Mitochondrial import inner membrane translocase subunit Tim29 (Timm29), Mesocricetus auratus

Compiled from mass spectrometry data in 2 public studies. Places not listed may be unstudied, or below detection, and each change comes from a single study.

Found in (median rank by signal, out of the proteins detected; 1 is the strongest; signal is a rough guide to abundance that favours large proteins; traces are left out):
inferior colliculus | rank 2300 of 5000 (1 study)
BHK-21 cells | rank 3600 of 7000 (1 study)

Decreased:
4 °C cold exposure vs 37 °C, in hamster BHK-21 fibroblast cells: 1.4-fold (n=4)